Title: Proteome of wild-type mouse (C57BL/6J) retina after dark rearing and a shift to cyclic light [1-272 of 1636]

Whole retinas were taken from wild-type C57BL/6J mice at about five and a half weeks of age. The mice were kept in darkness until postnatal day 28 and then moved to a standard 12-hour light/dark vivarium cycle for nine days. They served as controls for the rd10 model of retinitis pigmentosa, and proteins were measured by label-free LC-MS/MS.

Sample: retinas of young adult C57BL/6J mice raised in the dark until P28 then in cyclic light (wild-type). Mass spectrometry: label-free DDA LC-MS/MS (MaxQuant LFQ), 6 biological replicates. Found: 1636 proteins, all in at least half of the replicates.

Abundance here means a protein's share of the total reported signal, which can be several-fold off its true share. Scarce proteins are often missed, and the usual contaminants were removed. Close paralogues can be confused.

gene,accession,protein name,amount (%)
H2ac15/H2ac11/Hist1h2af/…,Q8CGP7,Histone H2A type 1-K,9.9
H2bc4/H2bc18/H2bc9/…,Q6ZWY9,Histone H2B type 1-C/E/G,4.4
H2ax,P27661,Histone H2AX,4.2
H4c1,P62806,Histone H4,4.1
Tuba1a/Tuba3a,P68369,Tubulin alpha-1A chain,2.8
Pkm,P52480,Pyruvate kinase PKM,2.4
H1-2,P15864,Histone H1.2,2.3
Gnb1,P62874,Guanine nucleotide-binding protein G(I)/G(S)/G(T) subunit beta-1,1.8
Rho,P15409,Rhodopsin,1.6
Sag,P20443,S-arrestin,1.6
H3c2/H3c1,P84228,Histone H3.2,1.5
Gapdh,P16858,Glyceraldehyde-3-phosphate dehydrogenase,1.4
Eno1,P17182,Alpha-enolase,1.4
Tubb4b,P68372,Tubulin beta-4B chain,1.4
Glul,P15105,Glutamine synthetase,1.2
Tpi1,P17751,Triosephosphate isomerase,1
H1-4,P43274,Histone H1.4,1
Pgam1,Q9DBJ1,Phosphoglycerate mutase 1,0.83
Actg1,P63260,"Actin, cytoplasmic 2",0.82
Ckb,Q04447,Creatine kinase B-type,0.81
Gngt1,Q61012,Guanine nucleotide-binding protein G(T) subunit gamma-T1,0.75
Rps27a,P62983,Ubiquitin-ribosomal protein eS31 fusion protein,0.73
Pgk1,P09411,Phosphoglycerate kinase 1,0.67
Cse1l,Q9ERK4,Exportin-2,0.61
Ldha,P06151,L-lactate dehydrogenase A chain,0.59
Gnat1,P20612,Guanine nucleotide-binding protein G(t) subunit alpha-1,0.57
Pdc,Q9QW08,Phosducin,0.57
Atp5f1b,P56480,"ATP synthase F(1) complex catalytic subunit beta, mitochondrial",0.55
Mdh2,P08249,"Malate dehydrogenase, mitochondrial",0.53
H1-1,P43275,Histone H1.1,0.5
Sncb,Q91ZZ3,Beta-synuclein,0.49
Tubb5,P99024,Tubulin beta-5 chain,0.49
Aldoa,P05064,Fructose-bisphosphate aldolase A,0.47
H1-5,P43276,Histone H1.5,0.46
Hmgn2,P09602,Non-histone chromosomal protein HMG-17,0.44
Vim,P20152,Vimentin,0.43
Ppia,P17742,Peptidyl-prolyl cis-trans isomerase A,0.41
Ywhae,P62259,14-3-3 protein epsilon,0.4
Atp5f1a,Q03265,"ATP synthase F(1) complex subunit alpha, mitochondrial",0.36
Ca2,P00920,Carbonic anhydrase 2,0.35
Aldoc,P05063,Fructose-bisphosphate aldolase C,0.34
H1-3,P43277,Histone H1.3,0.33
Calm3/Calm2/Calm1/…,P0DP28,Calmodulin-3,0.33
Macroh2a1,Q9QZQ8,Core histone macro-H2A.1,0.32
Gpi,P06745,Glucose-6-phosphate isomerase,0.32
Hnrnpk,P61979,Heterogeneous nuclear ribonucleoprotein K,0.3
Slc25a4,P48962,ADP/ATP translocase 1,0.3
H2az2/H2az1,Q3THW5,Histone H2A.V,0.28
Anp32e,P97822,Acidic leucine-rich nuclear phosphoprotein 32 family member E,0.28
Hspa8,P63017,Heat shock cognate 71 kDa protein,0.27
Prdx2,Q61171,Peroxiredoxin-2,0.26
Atp1a3,Q6PIC6,Sodium/potassium-transporting ATPase subunit alpha-3,0.26
Cfl1,P18760,Cofilin-1,0.25
Mgarp,Q8VI64,Protein MGARP,0.24
Arrb1,Q8BWG8,Beta-arrestin-1,0.24
Mif,P34884,Macrophage migration inhibitory factor,0.24
Tma7,Q8K003,Translation machinery-associated protein 7,0.23
Cryaa,P24622,Alpha-crystallin A chain,0.23
Got1,P05201,"Aspartate aminotransferase, cytoplasmic",0.23
Ywhaz,P63101,14-3-3 protein zeta/delta,0.23
Eef1a1,P10126,Elongation factor 1-alpha 1,0.22
Tubb2a,Q7TMM9,Tubulin beta-2A chain,0.22
Rcvrn,P34057,Recoverin,0.22
Vdac1,Q60932,Non-selective voltage-gated ion channel VDAC1,0.22
Hmgb1,P63158,High mobility group protein B1,0.21
Hsp90ab1,P11499,Heat shock protein HSP 90-beta,0.21
Got2,P05202,"Aspartate aminotransferase, mitochondrial",0.2
H1-0,P10922,Histone H1.0,0.2
Hnrnpa2b1,O88569,Heterogeneous nuclear ribonucleoproteins A2/B1,0.2
Stxbp1,O08599,Syntaxin-binding protein 1,0.2
Hnrnph1,O35737,Heterogeneous nuclear ribonucleoprotein H,0.19
Snca,O55042,Alpha-synuclein,0.19
Hsp90aa1,P07901,Heat shock protein HSP 90-alpha,0.19
Dpysl2,O08553,Dihydropyrimidinase-related protein 2,0.19
H2bc26/H2bu2/H2bc21,Q8CGP0,Histone H2B type 3-B,0.19
Mdh1,P14152,"Malate dehydrogenase, cytoplasmic",0.19
Hmgb2,P30681,High mobility group protein B2,0.19
Basp1,Q91XV3,Brain acid soluble protein 1,0.18
Vamp2,P63044,Vesicle-associated membrane protein 2,0.17
Dbi,P31786,Acyl-CoA-binding protein,0.17
Anp32a,O35381,Acidic leucine-rich nuclear phosphoprotein 32 family member A,0.16
Calb2,Q08331,Calretinin,0.16
Eno2,P17183,Gamma-enolase,0.16
Hnrnpa3,Q8BG05,Heterogeneous nuclear ribonucleoprotein A3,0.15
Ywhaq,P68254,14-3-3 protein theta,0.15
Atp1b2,P14231,Sodium/potassium-transporting ATPase subunit beta-2,0.15
Ywhag,P61982,14-3-3 protein gamma,0.15
Hnrnpa0,Q9CX86,Heterogeneous nuclear ribonucleoprotein A0,0.14
Pdia3,P27773,Protein disulfide-isomerase A3,0.14
Hnrnpf,Q9Z2X1,Heterogeneous nuclear ribonucleoprotein F,0.14
Prdx6,O08709,Peroxiredoxin-6,0.14
Ncl,P09405,Nucleolin,0.14
Ywhab,Q9CQV8,14-3-3 protein beta/alpha,0.14
Gnao1,P18872,Guanine nucleotide-binding protein G(o) subunit alpha,0.13
Pebp1,P70296,Phosphatidylethanolamine-binding protein 1,0.13
Rlbp1,Q9Z275,Retinaldehyde-binding protein 1,0.13
Ldhb,P16125,L-lactate dehydrogenase B chain,0.13
Prph2,P15499,Peripherin-2,0.13
Syp,Q62277,Synaptophysin,0.13
Ptms,Q9D0J8,Parathymosin,0.13
Hist1h2bp/H2bc12/H2bc3/…,Q8CGP2,Histone H2B type 1-P,0.13
Gnb2,P62880,Guanine nucleotide-binding protein G(I)/G(S)/G(T) subunit beta-2,0.13
Sncg,Q9Z0F7,Gamma-synuclein,0.13
Cltc,Q68FD5,Clathrin heavy chain 1,0.13
Stx3,Q64704,Syntaxin-3,0.12
Tkt,P40142,Transketolase,0.12
Psip1,Q99JF8,PC4 and SFRS1-interacting protein,0.11
Gdi1,P50396,Rab GDP dissociation inhibitor alpha,0.11
Sfpq,Q8VIJ6,"Splicing factor, proline- and glutamine-rich",0.11
Crygd,P04342,Gamma-crystallin D,0.11
Atp6v1e1,P50518,V-type proton ATPase subunit E 1,0.11
Pfn1,P62962,Profilin-1,0.11
Rs1,Q9Z1L4,Retinoschisin,0.11
Syt1,P46096,Synaptotagmin-1,0.11
Slc25a5,P51881,ADP/ATP translocase 2,0.11
Hnrnpd,Q60668,Heterogeneous nuclear ribonucleoprotein D0,0.11
Ptma,P26350,Prothymosin alpha,0.11
Slc25a3,Q8VEM8,Solute carrier family 25 member 3,0.1
Dpysl3,E9PWE8,Dihydropyrimidinase-like 3,0.1
Cplx3,Q8R1B5,Complexin-3,0.1
Mtco2,P00405,Cytochrome c oxidase subunit 2,0.1
Uba1,Q02053,Ubiquitin-like modifier-activating enzyme 1,0.1
Ncam1,P13595,Neural cell adhesion molecule 1,0.1
Sptan1,P16546,"Spectrin alpha chain, non-erythrocytic 1",0.1
Glo1,Q9CPU0,Lactoylglutathione lyase,0.1
Epb41l2,O70318,Band 4.1-like protein 2,0.1
Hnrnpu,Q8VEK3,Heterogeneous nuclear ribonucleoprotein U,0.1
Tuba1b,P05213,Tubulin alpha-1B chain,0.095
Acta1,P68134,"Actin, alpha skeletal muscle",0.094
Atp1b1,P14094,Sodium/potassium-transporting ATPase subunit beta-1,0.092
Park7,Q99LX0,Parkinson disease protein 7 homolog,0.091
Nsf,P46460,Vesicle-fusing ATPase,0.091
Matr3,Q8K310,Matrin-3,0.089
Vdac2,Q60930,Non-selective voltage-gated ion channel VDAC2,0.088
Sod1,P08228,Superoxide dismutase [Cu-Zn],0.088
Rtn4,Q99P72,Reticulon-4,0.087
Eef1a2,P62631,Elongation factor 1-alpha 2,0.087
Srsf3,P84104,Serine/arginine-rich splicing factor 3,0.086
Crybb2,P62696,Beta-crystallin B2,0.086
Tuba4a,P68368,Tubulin alpha-4A chain,0.085
Uqcrfs1,Q9CR68,"Cytochrome b-c1 complex subunit Rieske, mitochondrial",0.084
Rab3a,P63011,Ras-related protein Rab-3A,0.081
Uqcrh,P99028,"Cytochrome b-c1 complex subunit 6, mitochondrial",0.081
Crmp1,Q6P1J1,Dihydropyrimidinase-related protein 1,0.08
Arf1/Arf3/Arf2,P84078,ADP-ribosylation factor 1,0.08
Sumo2,P61957,Small ubiquitin-related modifier 2,0.079
Atp6v1h,Q8BVE3,V-type proton ATPase subunit H,0.079
Lmnb1,P14733,Lamin-B1,0.079
Cirbp,P60824,Cold-inducible RNA-binding protein,0.079
Dlat,Q8BMF4,"Dihydrolipoyllysine-residue acetyltransferase component of pyruvate dehydrogenase complex, mitochondrial",0.079
Impdh1,P50096,Inosine-5'-monophosphate dehydrogenase 1,0.079
Hprt1,P00493,Hypoxanthine-guanine phosphoribosyltransferase,0.079
Ran,P62827,GTP-binding nuclear protein Ran,0.079
Eef1b,O70251,Elongation factor 1-beta,0.078
Atp6v1b2,P62814,"V-type proton ATPase subunit B, brain isoform",0.077
Hp1bp3,Q3TEA8,Heterochromatin protein 1-binding protein 3,0.077
Rom1,P32958,Rod outer segment membrane protein 1,0.077
Tubb4a,Q9D6F9,Tubulin beta-4A chain,0.076
Atp5f1d,Q9D3D9,"ATP synthase F(1) complex subunit delta, mitochondrial",0.076
Bsg,P18572,Basigin,0.076
Aco2,Q99KI0,"Aconitate hydratase, mitochondrial",0.075
Ndufa4,Q62425,Cytochrome c oxidase subunit NDUFA4,0.075
Pde6a,P27664,"Rod cGMP-specific 3',5'-cyclic phosphodiesterase subunit alpha",0.075
Gdi2,Q61598,Rab GDP dissociation inhibitor beta,0.073
Canx,P35564,Calnexin,0.073
Alb,P07724,Albumin,0.072
Guk1,Q64520,Guanylate kinase,0.072
Gstp1/Gstp2,P19157,Glutathione S-transferase P 1,0.072
Cs,Q9CZU6,"Citrate synthase, mitochondrial",0.072
Hnrnpab,Q99020,Heterogeneous nuclear ribonucleoprotein A/B,0.071
Marcks,P26645,Myristoylated alanine-rich C-kinase substrate,0.071
Snap25,P60879,Synaptosomal-associated protein 25,0.07
Cct2,P80314,T-complex protein 1 subunit beta,0.07
Atp5me,Q06185,"ATP synthase F(0) complex subunit e, mitochondrial",0.069
Acly,Q91V92,ATP-citrate synthase,0.069
Atp5po,Q9DB20,"ATP synthase peripheral stalk subunit OSCP, mitochondrial",0.069
Slc2a1,P17809,"Solute carrier family 2, facilitated glucose transporter member 1",0.069
Atp5pb,Q9CQQ7,"ATP synthase peripheral stalk subunit b, mitochondrial",0.069
Tardbp,Q921F2,TAR DNA-binding protein 43,0.069
Ckmt1,P30275,"Creatine kinase U-type, mitochondrial",0.069
Rab6b,P61294,Ras-related protein Rab-6B,0.069
Prdx5,P99029,"Peroxiredoxin-5, mitochondrial",0.068
Dnm1,P39053,Dynamin-1,0.068
Hmga1,P17095,High mobility group protein HMG-I/HMG-Y,0.068
Ddx5,Q61656,Probable ATP-dependent RNA helicase DDX5,0.068
Rps13,P62301,Small ribosomal subunit protein uS15,0.067
Pacsin1,Q61644,Protein kinase C and casein kinase substrate in neurons protein 1,0.066
Uqcrc2,Q9DB77,"Cytochrome b-c1 complex subunit 2, mitochondrial",0.066
Atp5pd,Q9DCX2,"ATP synthase peripheral stalk subunit d, mitochondrial",0.066
Slc1a3,P56564,Excitatory amino acid transporter 1,0.065
Rpsa,P14206,Small ribosomal subunit protein uS2,0.065
Vcp,Q01853,Transitional endoplasmic reticulum ATPase,0.065
Pcbp3,P57722,Poly(rC)-binding protein 3,0.064
Calr,P14211,Calreticulin,0.064
Rplp2,P99027,Large ribosomal subunit protein P2,0.064
Hdgf,P51859,Hepatoma-derived growth factor,0.064
Atp5mg,Q9CPQ8,"ATP synthase F(0) complex subunit g, mitochondrial",0.063
Anxa5,P48036,Annexin A5,0.063
Hnrnpa1,P49312,Heterogeneous nuclear ribonucleoprotein A1,0.063
Map1b,P14873,Microtubule-associated protein 1B,0.063
Rab1a,Q5SW88,small monomeric GTPase,0.062
Cox4i1,P19783,"Cytochrome c oxidase subunit 4 isoform 1, mitochondrial",0.062
Uqcrc1,Q9CZ13,"Cytochrome b-c1 complex subunit 1, mitochondrial",0.061
Idh3a,Q9D6R2,"Isocitrate dehydrogenase [NAD] subunit alpha, mitochondrial",0.061
Set,Q9EQU5,Protein SET,0.06
Pcbp1,P60335,Poly(rC)-binding protein 1,0.06
Tceal6,Q9DB24,Transcription elongation factor A (SII)-like 6,0.06
Crygc,Q61597,Gamma-crystallin C,0.06
Cplx4,Q80WM3,Complexin-4,0.06
Tubb3,Q9ERD7,Tubulin beta-3 chain,0.06
Atp2b1,G5E829,Plasma membrane calcium-transporting ATPase 1,0.059
Apex1,P28352,DNA repair nuclease/redox regulator APEX1,0.059
Npm1,Q61937,Nucleophosmin,0.059
Fus,P56959,RNA-binding protein FUS,0.058
Atp6v0d1,P51863,V-type proton ATPase subunit d 1,0.058
Cryab,P23927,Alpha-crystallin B chain,0.058
Dnajc5,P60904,DnaJ homolog subfamily C member 5,0.058
Atp1b3,P97370,Sodium/potassium-transporting ATPase subunit beta-3,0.058
Sod2,P09671,"Superoxide dismutase [Mn], mitochondrial",0.057
Rdh12,Q8BYK4,Retinol dehydrogenase 12,0.057
Atp6v1c1,Q9Z1G3,V-type proton ATPase subunit C 1,0.057
Sptbn1,Q62261,"Spectrin beta chain, non-erythrocytic 1",0.056
Ilf2,Q9CXY6,Interleukin enhancer-binding factor 2,0.056
Hspa1a/Hspa1b,Q61696,Heat shock 70 kDa protein 1A,0.056
Ndufs6,P52503,"NADH dehydrogenase [ubiquinone] iron-sulfur protein 6, mitochondrial",0.056
Prdx1,P35700,Peroxiredoxin-1,0.055
Hk1,P17710,Hexokinase-1,0.055
Slc12a5,Q91V14,Solute carrier family 12 member 5,0.055
Rbp3,P49194,Retinol-binding protein 3,0.055
Stx1b,P61264,Syntaxin-1B,0.055
Taldo1,Q93092,Transaldolase,0.054
Hnrnpl,Q8R081,Heterogeneous nuclear ribonucleoprotein L,0.054
Pdhb,Q9D051,"Pyruvate dehydrogenase E1 component subunit beta, mitochondrial",0.054
Txn,P10639,Thioredoxin,0.054
Sucla2,Q9Z2I9,"Succinate--CoA ligase [ADP-forming] subunit beta, mitochondrial",0.053
Rab7a,P51150,Ras-related protein Rab-7a,0.053
Pcp4,P63054,Calmodulin regulator protein PCP4,0.053
Atp6v1a,P50516,V-type proton ATPase catalytic subunit A,0.053
Gstm1,P10649,Glutathione S-transferase Mu 1,0.053
Hnrnpc,Q9Z204,Heterogeneous nuclear ribonucleoproteins C1/C2,0.053
Nme2,Q01768,Nucleoside diphosphate kinase B,0.052
Ddx39b,Q9Z1N5,Spliceosome RNA helicase Ddx39b,0.052
Fam169a,Q5XG69,Soluble lamin-associated protein of 75 kDa,0.052
Dnm3,Q8BZ98,Dynamin-3,0.052
Psma5,Q9Z2U1,Proteasome subunit alpha type-5,0.052
Ap1b1,O35643,AP-1 complex subunit beta-1,0.051
Atp1a1,Q8VDN2,Sodium/potassium-transporting ATPase subunit alpha-1,0.051
Atp5f1c,Q91VR2,"ATP synthase F(1) complex subunit gamma, mitochondrial",0.051
Srsf7,Q8BL97,Serine/arginine-rich splicing factor 7,0.051
Cct5,P80316,T-complex protein 1 subunit epsilon,0.051
Pfkl,P12382,"ATP-dependent 6-phosphofructokinase, liver type",0.051
Abat,P61922,"4-aminobutyrate aminotransferase, mitochondrial",0.05
Ddah2,Q99LD8,Putative hydrolase DDAH2,0.05
Cryba1,P02525,Beta-crystallin A1,0.05
Cox6c,Q9CPQ1,Cytochrome c oxidase subunit 6C,0.05
Hnrnpr,Q8VHM5,Heterogeneous nuclear ribonucleoprotein Q,0.05
Ube2n,P61089,Ubiquitin-conjugating enzyme E2 N,0.05
Acat1,Q8QZT1,"Acetyl-CoA acetyltransferase, mitochondrial",0.049
Cadm1,Q8R5M8,Cell adhesion molecule 1,0.049
Srsf2,Q62093,Serine/arginine-rich splicing factor 2,0.049
Aldh1a1,P24549,Aldehyde dehydrogenase 1A1,0.048
Snap91,Q61548,Clathrin coat assembly protein AP180,0.048
Tmsb4x,P20065,Thymosin beta-4,0.048
Dhx9,O70133,ATP-dependent RNA helicase A,0.048
Rps5,P97461,Small ribosomal subunit protein uS7,0.047
Slc16a1,P53986,Monocarboxylate transporter 1,0.047
Vdac3,Q60931,Non-selective voltage-gated ion channel VDAC3,0.047
Hspe1,Q64433,"10 kDa heat shock protein, mitochondrial",0.047
Hspd1,P63038,"60 kDa heat shock protein, mitochondrial",0.046
Eef2,P58252,Elongation factor 2,0.046
Cend1,Q9JKC6,Cell cycle exit and neuronal differentiation protein 1,0.046
U2af2,P26369,Splicing factor U2AF 65 kDa subunit,0.046

Rod phototransduction proteins such as rhodopsin, S-arrestin, transducin subunits and phosducin rank near the top, as expected for a mouse retina dominated by rods. Core histones are also prominent, which fits the densely packed photoreceptor nuclei of the outer nuclear layer.